Proteome of female cloacal fluid from the common nightingale (Luscinia megarhynchos) [1-163 of 653]

Fluid from the distal part of the female reproductive tract was collected from wild common nightingales by gently massaging the cloaca, pipetting a small volume of saline into it and drawing it back out. In birds the cloaca is a shared chamber into which the oviduct, gut and urinary ducts all open, and it is the first female environment that sperm meet after mating. Proteins were identified against the zebra finch protein database.

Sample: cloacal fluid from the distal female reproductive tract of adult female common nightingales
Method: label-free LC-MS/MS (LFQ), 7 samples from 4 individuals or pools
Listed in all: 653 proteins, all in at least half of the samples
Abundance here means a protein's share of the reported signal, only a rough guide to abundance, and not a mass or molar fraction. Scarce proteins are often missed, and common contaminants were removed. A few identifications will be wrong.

{"rank": 1, "gene": "LOC100227535", "protein id": "H0YVZ6", "protein name": "Keratin, type I cytoskeletal 19", "amount (%)": 9.3, "found in": "7/7"}
{"rank": 2, "gene": "LOC115496608", "protein id": "A0A674HV70", "protein name": "Actin, cytoplasmic type 5", "amount (%)": 6.8, "found in": "7/7"}
{"rank": 3, "gene": "LOC751979", "protein id": "A0A674HGM4", "protein name": "Albumin", "amount (%)": 5.2, "found in": "7/7"}
{"rank": 4, "gene": "LOC100228906", "protein id": "A0A674GTS9", "protein name": "IF rod domain-containing protein", "amount (%)": 3.7, "found in": "7/7"}
{"rank": 5, "gene": "LOC100190001", "protein id": "H0ZQC1", "protein name": "aldose reductase", "amount (%)": 3.2, "found in": "7/7"}
{"rank": 6, "gene": "TF", "protein id": "H0Z885", "protein name": "Ovotransferrin", "amount (%)": 2.6, "found in": "7/7"}
{"rank": 7, "gene": "HSPA8", "protein id": "H0YQE7", "protein name": "Heat shock protein family A (Hsp70) member 8", "amount (%)": 2.6, "found in": "7/7"}
{"rank": 8, "gene": "A0A674GY50", "protein id": "A0A674GY50", "protein name": "PDZ domain-containing protein", "amount (%)": 2.1, "found in": "7/7"}
{"rank": 9, "gene": "SFN", "protein id": "H1A595", "protein name": "Stratifin", "amount (%)": 2, "found in": "7/7"}
{"rank": 10, "gene": "ANXA2", "protein id": "H0Z4M0", "protein name": "Annexin", "amount (%)": 1.9, "found in": "7/7"}
{"rank": 11, "gene": "TKT", "protein id": "H0Z8V2", "protein name": "Transketolase", "amount (%)": 1.6, "found in": "7/7"}
{"rank": 12, "gene": "ENO1", "protein id": "H0Z098", "protein name": "phosphopyruvate hydratase", "amount (%)": 1.5, "found in": "7/7"}
{"rank": 13, "gene": "LOC100227999", "protein id": "H0ZCD8", "protein name": "Annexin", "amount (%)": 1.5, "found in": "7/7"}
{"rank": 14, "gene": "GAPDH", "protein id": "H0ZSY4", "protein name": "Glyceraldehyde-3-phosphate dehydrogenase", "amount (%)": 1.3, "found in": "7/7"}
{"rank": 15, "gene": "YWHAZ", "protein id": "H0ZPB2", "protein name": "Tyrosine 3-monooxygenase/tryptophan 5-monooxygenase activation protein zeta", "amount (%)": 1.3, "found in": "7/7"}
{"rank": 16, "gene": "LOC100228572", "protein id": "B5G2P7", "protein name": "Putative ubiquitin C variant 4", "amount (%)": 1.2, "found in": "7/7"}
{"rank": 17, "gene": "A0A674G8Y6", "protein id": "A0A674G8Y6", "protein name": "IF rod domain-containing protein", "amount (%)": 1.2, "found in": "7/7"}
{"rank": 18, "gene": "LOC100224071", "protein id": "H1A5U5", "protein name": "Ovostatin-like", "amount (%)": 1.1, "found in": "7/7"}
{"rank": 19, "gene": "LYZ", "protein id": "A0A674HRY8", "protein name": "lysozyme", "amount (%)": 1.1, "found in": "7/7"}
{"rank": 20, "gene": "NMRAL1", "protein id": "A0A674HST4", "protein name": "NmrA-like family domain-containing protein 1", "amount (%)": 1.1, "found in": "7/7"}
{"rank": 21, "gene": "APOA1", "protein id": "B5G356", "protein name": "Apolipoprotein A-I", "amount (%)": 0.99, "found in": "7/7"}
{"rank": 22, "gene": "FABP5", "protein id": "A0A674HGS6", "protein name": "Fatty acid binding protein 5", "amount (%)": 0.86, "found in": "7/7"}
{"rank": 23, "gene": "CALM1", "protein id": "A0A674HF19", "protein name": "Calmodulin 1", "amount (%)": 0.86, "found in": "7/7"}
{"rank": 24, "gene": "HSPA2", "protein id": "A0A674HKC3", "protein name": "Heat shock protein family A (Hsp70) member 2", "amount (%)": 0.85, "found in": "7/7"}
{"rank": 25, "gene": "ACTC1", "protein id": "H0ZNH2", "protein name": "Actin alpha cardiac muscle 1", "amount (%)": 0.82, "found in": "7/7"}
{"rank": 26, "gene": "TALDO1", "protein id": "H0ZBV9", "protein name": "Transaldolase", "amount (%)": 0.8, "found in": "7/7"}
{"rank": 27, "gene": "LOC115493338", "protein id": "B5FXC8", "protein name": "Histone H4", "amount (%)": 0.8, "found in": "7/7"}
{"rank": 28, "gene": "ANXA1", "protein id": "A0A674HV90", "protein name": "Annexin", "amount (%)": 0.8, "found in": "7/7"}
{"rank": 29, "gene": "EEF1A1", "protein id": "A0A674HHW8", "protein name": "Elongation factor 1-alpha", "amount (%)": 0.78, "found in": "7/7"}
{"rank": 30, "gene": "LOC115491358", "protein id": "A0A674GIE2", "protein name": "Keratin, type II cytoskeletal 8", "amount (%)": 0.75, "found in": "7/7"}
{"rank": 31, "gene": "A0A674GSN0", "protein id": "A0A674GSN0", "protein name": "Leukocyte elastase inhibitor", "amount (%)": 0.71, "found in": "7/7"}
{"rank": 32, "gene": "H0YYI6", "protein id": "H0YYI6", "protein name": "", "amount (%)": 0.71, "found in": "7/7"}
{"rank": 33, "gene": "PRDX1", "protein id": "H0ZCB9", "protein name": "Peroxiredoxin-1", "amount (%)": 0.7, "found in": "7/7"}
{"rank": 34, "gene": "DSP", "protein id": "H0YVV0", "protein name": "Desmoplakin", "amount (%)": 0.67, "found in": "7/7"}
{"rank": 35, "gene": "ALDOC", "protein id": "A0A674H108", "protein name": "Fructose-bisphosphate aldolase", "amount (%)": 0.66, "found in": "7/7"}
{"rank": 36, "gene": "PGD", "protein id": "A0A674GZQ8", "protein name": "6-phosphogluconate dehydrogenase, decarboxylating", "amount (%)": 0.65, "found in": "7/7"}
{"rank": 37, "gene": "PPL", "protein id": "H0YZA1", "protein name": "Periplakin", "amount (%)": 0.62, "found in": "7/7"}
{"rank": 38, "gene": "HSP90AA1", "protein id": "A0A674H9R0", "protein name": "Heat shock protein 90 alpha family class A member 1", "amount (%)": 0.62, "found in": "7/7"}
{"rank": 39, "gene": "PVALB", "protein id": "H0ZKC2", "protein name": "Parvalbumin", "amount (%)": 0.57, "found in": "7/7"}
{"rank": 40, "gene": "FABP7", "protein id": "H0ZNK7", "protein name": "Fatty acid binding protein 7", "amount (%)": 0.53, "found in": "7/7"}
{"rank": 41, "gene": "MYH9", "protein id": "H0ZKL6", "protein name": "Myosin-9", "amount (%)": 0.49, "found in": "7/7"}
{"rank": 42, "gene": "ACTN1", "protein id": "A0A674HN80", "protein name": "Actinin alpha 1", "amount (%)": 0.49, "found in": "7/7"}
{"rank": 43, "gene": "PKM", "protein id": "A0A674HRJ9", "protein name": "Pyruvate kinase", "amount (%)": 0.48, "found in": "7/7"}
{"rank": 44, "gene": "CTSD", "protein id": "A0A674HIU5", "protein name": "Cathepsin D", "amount (%)": 0.46, "found in": "7/7"}
{"rank": 45, "gene": "GSN", "protein id": "A0A674GU47", "protein name": "Gelsolin", "amount (%)": 0.44, "found in": "7/7"}
{"rank": 46, "gene": "A0A674HJ26", "protein id": "A0A674HJ26", "protein name": "Actinin alpha 4", "amount (%)": 0.42, "found in": "7/7"}
{"rank": 47, "gene": "YWHAE", "protein id": "H0Z4W0", "protein name": "14-3-3 protein epsilon", "amount (%)": 0.42, "found in": "7/7"}
{"rank": 48, "gene": "A0A674H7C1", "protein id": "A0A674H7C1", "protein name": "Glucose-6-phosphate 1-dehydrogenase", "amount (%)": 0.42, "found in": "7/7"}
{"rank": 49, "gene": "LOC115493336", "protein id": "H0ZGA9", "protein name": "Histone H2A", "amount (%)": 0.41, "found in": "7/7"}
{"rank": 50, "gene": "IFI6", "protein id": "B5G1Y7", "protein name": "Interferon, alpha-inducible protein 6", "amount (%)": 0.41, "found in": "7/7"}
{"rank": 51, "gene": "TMSB4X", "protein id": "B5G0T6", "protein name": "Thymosin beta", "amount (%)": 0.4, "found in": "7/7"}
{"rank": 52, "gene": "LOC100219858", "protein id": "A0A674GUX9", "protein name": "MYH1B protein", "amount (%)": 0.39, "found in": "7/7"}
{"rank": 53, "gene": "TPM3", "protein id": "A0A674GVA8", "protein name": "Tropomyosin 3", "amount (%)": 0.38, "found in": "7/7"}
{"rank": 54, "gene": "DBI", "protein id": "A0A674HB70", "protein name": "Acyl-CoA-binding protein", "amount (%)": 0.38, "found in": "7/7"}
{"rank": 55, "gene": "PGAM1", "protein id": "A0A674GF09", "protein name": "Phosphoglycerate mutase", "amount (%)": 0.38, "found in": "7/7"}
{"rank": 56, "gene": "ANXA5", "protein id": "A0A674H3S5", "protein name": "Annexin", "amount (%)": 0.38, "found in": "7/7"}
{"rank": 57, "gene": "A0A674H5Y9", "protein id": "A0A674H5Y9", "protein name": "Macrophage migration inhibitory factor", "amount (%)": 0.37, "found in": "7/7"}
{"rank": 58, "gene": "PGK1", "protein id": "A0A674GTA3", "protein name": "Phosphoglycerate kinase", "amount (%)": 0.37, "found in": "7/7"}
{"rank": 59, "gene": "FLNB", "protein id": "H0ZAR1", "protein name": "Filamin B", "amount (%)": 0.36, "found in": "7/7"}
{"rank": 60, "gene": "HSPA5", "protein id": "H0ZAB3", "protein name": "Endoplasmic reticulum chaperone BIP", "amount (%)": 0.33, "found in": "7/7"}
{"rank": 61, "gene": "TPI1", "protein id": "B5G2F0", "protein name": "Triosephosphate isomerase", "amount (%)": 0.33, "found in": "7/7"}
{"rank": 62, "gene": "SAMHD1", "protein id": "H0YYL6", "protein name": "Deoxynucleoside triphosphate triphosphohydrolase SAMHD1", "amount (%)": 0.33, "found in": "7/7"}
{"rank": 63, "gene": "EZR", "protein id": "H0ZLB9", "protein name": "Ezrin", "amount (%)": 0.31, "found in": "7/7"}
{"rank": 64, "gene": "NME2", "protein id": "A0A674GK92", "protein name": "Nucleoside diphosphate kinase", "amount (%)": 0.3, "found in": "7/7"}
{"rank": 65, "gene": "DSTN", "protein id": "B5G1W5", "protein name": "Destrin, actin depolymerizing factor", "amount (%)": 0.29, "found in": "7/7"}
{"rank": 66, "gene": "LOC100231622", "protein id": "A0A674GN47", "protein name": "Ovalbumin", "amount (%)": 0.28, "found in": "7/7"}
{"rank": 67, "gene": "LOC100223914", "protein id": "A0A674H468", "protein name": "L-lactate dehydrogenase", "amount (%)": 0.27, "found in": "7/7"}
{"rank": 68, "gene": "PFN1", "protein id": "A0A674GL26", "protein name": "Profilin", "amount (%)": 0.26, "found in": "7/7"}
{"rank": 69, "gene": "VCP", "protein id": "H0YU57", "protein name": "Transitional endoplasmic reticulum ATPase", "amount (%)": 0.26, "found in": "7/7"}
{"rank": 70, "gene": "CALR", "protein id": "H0ZXI9", "protein name": "Calreticulin", "amount (%)": 0.26, "found in": "7/7"}
{"rank": 71, "gene": "LOC115490595", "protein id": "A0A674HNZ9", "protein name": "Glutathione S-transferase", "amount (%)": 0.26, "found in": "7/7"}
{"rank": 72, "gene": "FABP3", "protein id": "A0A674GTS8", "protein name": "Fatty acid binding protein 3", "amount (%)": 0.26, "found in": "7/7"}
{"rank": 73, "gene": "ANXA4", "protein id": "B5FXE8", "protein name": "Annexin", "amount (%)": 0.24, "found in": "7/7"}
{"rank": 74, "gene": "YWHAQ", "protein id": "A0A674G9Y2", "protein name": "14-3-3 protein theta", "amount (%)": 0.23, "found in": "7/7"}
{"rank": 75, "gene": "SPTAN1", "protein id": "A0A674G7G4", "protein name": "Spectrin alpha chain, non-erythrocytic 1", "amount (%)": 0.23, "found in": "7/7"}
{"rank": 76, "gene": "GPI", "protein id": "H0ZH17", "protein name": "Glucose-6-phosphate isomerase", "amount (%)": 0.23, "found in": "7/7"}
{"rank": 77, "gene": "ANXA11", "protein id": "H0Z7J3", "protein name": "Annexin", "amount (%)": 0.22, "found in": "7/7"}
{"rank": 78, "gene": "ATP5F1B", "protein id": "H0ZZA0", "protein name": "ATP synthase subunit beta", "amount (%)": 0.22, "found in": "7/7"}
{"rank": 79, "gene": "LMNA", "protein id": "H1A041", "protein name": "Lamin A/C", "amount (%)": 0.21, "found in": "7/7"}
{"rank": 80, "gene": "MSN", "protein id": "H0YX94", "protein name": "Moesin", "amount (%)": 0.21, "found in": "7/7"}
{"rank": 81, "gene": "RARRES1", "protein id": "H0ZLS5", "protein name": "Retinoic acid receptor responder 1", "amount (%)": 0.21, "found in": "7/7"}
{"rank": 82, "gene": "EVPL", "protein id": "H0ZCS1", "protein name": "Envoplakin", "amount (%)": 0.2, "found in": "7/7"}
{"rank": 83, "gene": "LOC115490530", "protein id": "H1A034", "protein name": "Tubulin alpha chain", "amount (%)": 0.2, "found in": "7/7"}
{"rank": 84, "gene": "EIF4A2", "protein id": "H0ZJM5", "protein name": "RNA helicase", "amount (%)": 0.2, "found in": "7/7"}
{"rank": 85, "gene": "DSC1", "protein id": "H0ZK74", "protein name": "Desmocollin 1", "amount (%)": 0.2, "found in": "7/7"}
{"rank": 86, "gene": "SERPINB5", "protein id": "H0YV05", "protein name": "Serpin family B member 5", "amount (%)": 0.2, "found in": "7/7"}
{"rank": 87, "gene": "PDIA3", "protein id": "H0ZIZ6", "protein name": "Protein disulfide-isomerase", "amount (%)": 0.19, "found in": "7/7"}
{"rank": 88, "gene": "JUP", "protein id": "A0A674GTS6", "protein name": "Junction plakoglobin", "amount (%)": 0.19, "found in": "7/7"}
{"rank": 89, "gene": "NUCB2", "protein id": "H0ZEB8", "protein name": "Nucleobindin 2", "amount (%)": 0.19, "found in": "7/7"}
{"rank": 90, "gene": "LOC115493080", "protein id": "A0A674HV74", "protein name": "Tubulin beta chain", "amount (%)": 0.19, "found in": "7/7"}
{"rank": 91, "gene": "LOC100219177", "protein id": "H0ZPG9", "protein name": "Uridylate-specific endoribonuclease", "amount (%)": 0.18, "found in": "7/7"}
{"rank": 92, "gene": "LOC121469108", "protein id": "H0ZG75", "protein name": "Histone H3", "amount (%)": 0.18, "found in": "7/7"}
{"rank": 93, "gene": "LOC100226894", "protein id": "A0A674GT49", "protein name": "Epidermal differentiation-specific protein-like", "amount (%)": 0.17, "found in": "7/7"}
{"rank": 94, "gene": "ATP5F1A", "protein id": "A0A674H3Q4", "protein name": "ATP synthase subunit alpha", "amount (%)": 0.17, "found in": "7/7"}
{"rank": 95, "gene": "LOC100223994", "protein id": "H0ZN48", "protein name": "Fatty acid binding protein 4", "amount (%)": 0.17, "found in": "6/7"}
{"rank": 96, "gene": "LOC100226456", "protein id": "A0A674G7V1", "protein name": "hexokinase", "amount (%)": 0.17, "found in": "7/7"}
{"rank": 97, "gene": "PEBP1", "protein id": "B5G187", "protein name": "Phosphatidylethanolamine-binding protein 1", "amount (%)": 0.16, "found in": "7/7"}
{"rank": 98, "gene": "ARHGDIA", "protein id": "H0YZ76", "protein name": "Rho GDP-dissociation inhibitor 1", "amount (%)": 0.16, "found in": "7/7"}
{"rank": 99, "gene": "LOC100231496", "protein id": "H0YV21", "protein name": "Ovalbumin-related protein Y-like", "amount (%)": 0.16, "found in": "7/7"}
{"rank": 100, "gene": "RPSA", "protein id": "B5FXT6", "protein name": "Small ribosomal subunit protein uS2", "amount (%)": 0.15, "found in": "7/7"}
{"rank": 101, "gene": "EEF2", "protein id": "H0YRX1", "protein name": "Elongation factor 2", "amount (%)": 0.15, "found in": "7/7"}
{"rank": 102, "gene": "LOC121468018", "protein id": "A0A674H717", "protein name": "IF rod domain-containing protein", "amount (%)": 0.15, "found in": "7/7"}
{"rank": 103, "gene": "H0ZGA3", "protein id": "H0ZGA3", "protein name": "H15 domain-containing protein", "amount (%)": 0.15, "found in": "7/7"}
{"rank": 104, "gene": "TTR", "protein id": "H0ZKE0", "protein name": "Transthyretin", "amount (%)": 0.15, "found in": "7/7"}
{"rank": 105, "gene": "CAP1", "protein id": "A0A674GS76", "protein name": "Adenylyl cyclase-associated protein", "amount (%)": 0.15, "found in": "7/7"}
{"rank": 106, "gene": "LGALS3", "protein id": "H0ZS69", "protein name": "Galectin", "amount (%)": 0.14, "found in": "7/7"}
{"rank": 107, "gene": "SPTBN1", "protein id": "A0A674HSL6", "protein name": "Spectrin beta chain", "amount (%)": 0.14, "found in": "7/7"}
{"rank": 108, "gene": "ARF3", "protein id": "A0A674HHR9", "protein name": "ADP-ribosylation factor", "amount (%)": 0.14, "found in": "7/7"}
{"rank": 109, "gene": "YWHAB", "protein id": "H0Z417", "protein name": "Tyrosine 3-monooxygenase/tryptophan 5-monooxygenase activation protein beta", "amount (%)": 0.14, "found in": "7/7"}
{"rank": 110, "gene": "LOC100225789", "protein id": "H1A503", "protein name": "Alpha-1-antitrypsin-like", "amount (%)": 0.14, "found in": "6/7"}
{"rank": 111, "gene": "GDI2", "protein id": "A0A674GI13", "protein name": "Rab GDP dissociation inhibitor", "amount (%)": 0.13, "found in": "7/7"}
{"rank": 112, "gene": "LOC100227069", "protein id": "H0Z8U7", "protein name": "Uncharacterized protein", "amount (%)": 0.13, "found in": "7/7"}
{"rank": 113, "gene": "ALCAM", "protein id": "H0ZTS0", "protein name": "Activated leukocyte cell adhesion molecule", "amount (%)": 0.13, "found in": "7/7"}
{"rank": 114, "gene": "LOC100228221", "protein id": "A0A674HQI9", "protein name": "Cytochrome b5", "amount (%)": 0.13, "found in": "7/7"}
{"rank": 115, "gene": "LOC101232842", "protein id": "A0A674HEN8", "protein name": "Mesothelin-like", "amount (%)": 0.12, "found in": "7/7"}
{"rank": 116, "gene": "A0A674HM11", "protein id": "A0A674HM11", "protein name": "IF rod domain-containing protein", "amount (%)": 0.12, "found in": "7/7"}
{"rank": 117, "gene": "DSG4", "protein id": "H0ZK89", "protein name": "Desmoglein 1", "amount (%)": 0.12, "found in": "7/7"}
{"rank": 118, "gene": "NPC2", "protein id": "H1A123", "protein name": "NPC intracellular cholesterol transporter 2", "amount (%)": 0.12, "found in": "7/7"}
{"rank": 119, "gene": "A0A674GW18", "protein id": "A0A674GW18", "protein name": "Fructose-bisphosphate aldolase", "amount (%)": 0.12, "found in": "7/7"}
{"rank": 120, "gene": "LGALS1", "protein id": "A0A674HPJ3", "protein name": "Galectin", "amount (%)": 0.11, "found in": "7/7"}
{"rank": 121, "gene": "CNDP2", "protein id": "A0A674GXZ8", "protein name": "Cytosolic non-specific dipeptidase", "amount (%)": 0.11, "found in": "7/7"}
{"rank": 122, "gene": "P4HB", "protein id": "A0A674GPR3", "protein name": "Protein disulfide-isomerase", "amount (%)": 0.11, "found in": "7/7"}
{"rank": 123, "gene": "A0A674GPW3", "protein id": "A0A674GPW3", "protein name": "Myosin-7", "amount (%)": 0.11, "found in": "6/7"}
{"rank": 124, "gene": "ADA", "protein id": "H0Z487", "protein name": "Adenosine deaminase", "amount (%)": 0.11, "found in": "7/7"}
{"rank": 125, "gene": "LOC100219821", "protein id": "H1A4C0", "protein name": "Acidic mammalian chitinase", "amount (%)": 0.11, "found in": "7/7"}
{"rank": 126, "gene": "LOC100218258", "protein id": "H0ZRL7", "protein name": "glutathione transferase", "amount (%)": 0.1, "found in": "7/7"}
{"rank": 127, "gene": "GSR", "protein id": "A0A674GBD3", "protein name": "Glutathione reductase", "amount (%)": 0.1, "found in": "7/7"}
{"rank": 128, "gene": "LOC100223493", "protein id": "H0ZG86", "protein name": "Histone H2B", "amount (%)": 0.1, "found in": "7/7"}
{"rank": 129, "gene": "PRDX6", "protein id": "A0A674H1Z0", "protein name": "Peroxiredoxin-6", "amount (%)": 0.1, "found in": "7/7"}
{"rank": 130, "gene": "MYL6", "protein id": "A0A674H989", "protein name": "Myosin, light chain 6, alkali, smooth muscle and non-muscle", "amount (%)": 0.099, "found in": "7/7"}
{"rank": 131, "gene": "GC", "protein id": "A0A674H0R6", "protein name": "Vitamin D-binding protein", "amount (%)": 0.098, "found in": "7/7"}
{"rank": 132, "gene": "ORC1", "protein id": "A0A674HLE1", "protein name": "Origin recognition complex subunit 1", "amount (%)": 0.097, "found in": "7/7"}
{"rank": 133, "gene": "H0ZCH7", "protein id": "H0ZCH7", "protein name": "Cadherin-1", "amount (%)": 0.094, "found in": "7/7"}
{"rank": 134, "gene": "NHERF1", "protein id": "A0A674GZ74", "protein name": "Na(+)/H(+) exchange regulatory cofactor NHE-RF", "amount (%)": 0.093, "found in": "7/7"}
{"rank": 135, "gene": "PLS3", "protein id": "A0A674GX98", "protein name": "Plastin-3", "amount (%)": 0.091, "found in": "7/7"}
{"rank": 136, "gene": "CAPZA2", "protein id": "A0A674G786", "protein name": "F-actin-capping protein subunit alpha", "amount (%)": 0.091, "found in": "7/7"}
{"rank": 137, "gene": "LOC100228612", "protein id": "A0A674HVR0", "protein name": "Glutathione S-transferase omega", "amount (%)": 0.091, "found in": "7/7"}
{"rank": 138, "gene": "MDH2", "protein id": "B5G3E1", "protein name": "Malate dehydrogenase", "amount (%)": 0.091, "found in": "7/7"}
{"rank": 139, "gene": "A0A674GAX9", "protein id": "A0A674GAX9", "protein name": "Proproteinase E-like", "amount (%)": 0.09, "found in": "7/7"}
{"rank": 140, "gene": "CLTC", "protein id": "H0ZWF8", "protein name": "Clathrin heavy chain", "amount (%)": 0.088, "found in": "7/7"}
{"rank": 141, "gene": "ALDH9A1", "protein id": "H1A3Y9", "protein name": "Aldehyde dehydrogenase 9 family member A1", "amount (%)": 0.088, "found in": "7/7"}
{"rank": 142, "gene": "RAB11A", "protein id": "H0ZG62", "protein name": "small monomeric GTPase", "amount (%)": 0.087, "found in": "7/7"}
{"rank": 143, "gene": "LOC100219720", "protein id": "H0Z182", "protein name": "Deoxyribonuclease", "amount (%)": 0.086, "found in": "7/7"}
{"rank": 144, "gene": "TPM1", "protein id": "A0A674GSX3", "protein name": "Tropomyosin alpha-1 chain", "amount (%)": 0.084, "found in": "7/7"}
{"rank": 145, "gene": "SH3BGRL3", "protein id": "H0YS03", "protein name": "SH3 domain-binding glutamic acid-rich-like protein 3", "amount (%)": 0.084, "found in": "7/7"}
{"rank": 146, "gene": "WDR1", "protein id": "H0ZHY1", "protein name": "WD repeat domain 1", "amount (%)": 0.08, "found in": "7/7"}
{"rank": 147, "gene": "PDCD6IP", "protein id": "H0YU13", "protein name": "Programmed cell death 6-interacting protein", "amount (%)": 0.08, "found in": "7/7"}
{"rank": 148, "gene": "NPEPPS", "protein id": "H0YYU5", "protein name": "Aminopeptidase", "amount (%)": 0.08, "found in": "7/7"}
{"rank": 149, "gene": "PSMA7", "protein id": "A0A674GJI9", "protein name": "Proteasome subunit alpha type", "amount (%)": 0.08, "found in": "7/7"}
{"rank": 150, "gene": "RPLP2", "protein id": "H0ZHQ4", "protein name": "Large ribosomal subunit protein P2", "amount (%)": 0.079, "found in": "7/7"}
{"rank": 151, "gene": "SET", "protein id": "A0A674HWB6", "protein name": "SET nuclear proto-onco", "amount (%)": 0.079, "found in": "7/7"}
{"rank": 152, "gene": "SCIN", "protein id": "A0A674GFI5", "protein name": "Scinderin", "amount (%)": 0.077, "found in": "7/7"}
{"rank": 153, "gene": "FAM107B", "protein id": "A0A674HG96", "protein name": "Family with sequence similarity 107 member B", "amount (%)": 0.077, "found in": "7/7"}
{"rank": 154, "gene": "C3", "protein id": "A0A674GPZ0", "protein name": "Complement C3", "amount (%)": 0.077, "found in": "7/7"}
{"rank": 155, "gene": "A0A674GEM2", "protein id": "A0A674GEM2", "protein name": "Epiplakin 1", "amount (%)": 0.075, "found in": "7/7"}
{"rank": 156, "gene": "YWHAG", "protein id": "B5G027", "protein name": "Putative tyrosine 3-monooxgenase/tryptophan 5-monooxgenase activation protein gamma polypeptide variant 1", "amount (%)": 0.075, "found in": "7/7"}
{"rank": 157, "gene": "LOC121470571", "protein id": "A0A674H4I7", "protein name": "Carboxylic ester hydrolase", "amount (%)": 0.074, "found in": "7/7"}
{"rank": 158, "gene": "APOA4", "protein id": "A0A674GTH7", "protein name": "Apolipoprotein A-IV", "amount (%)": 0.073, "found in": "7/7"}
{"rank": 159, "gene": "IDH1", "protein id": "A0A674HPC2", "protein name": "Isocitrate dehydrogenase [NADP]", "amount (%)": 0.073, "found in": "7/7"}
{"rank": 160, "gene": "ALDH2", "protein id": "A0A674GIA8", "protein name": "aldehyde dehydrogenase (NAD(+))", "amount (%)": 0.072, "found in": "7/7"}
{"rank": 161, "gene": "AQP5", "protein id": "A0A674HJ39", "protein name": "Aquaporin-5", "amount (%)": 0.071, "found in": "7/7"}
{"rank": 162, "gene": "PSMA5", "protein id": "A0A674GRI9", "protein name": "Proteasome subunit alpha type", "amount (%)": 0.071, "found in": "7/7"}
{"rank": 163, "gene": "NACA", "protein id": "H0ZZA6", "protein name": "Nascent polypeptide associated complex subunit alpha", "amount (%)": 0.069, "found in": "7/7"}

Much of the list consists of epithelial proteins such as keratin 19, keratin 8, desmoplakin, periplakin and stratifin, consistent with cells shed from the mucosal lining. Secreted defence proteins known from avian oviduct and egg white, including ovotransferrin, lysozyme and an ovostatin-like protease inhibitor, rank among the more abundant entries, alongside plasma proteins such as albumin and apolipoprotein A-I. Values are each protein's share of the total measured intensity, not absolute amounts. The seven samples came from only four females: three were run in duplicate and averaged, and one was run once.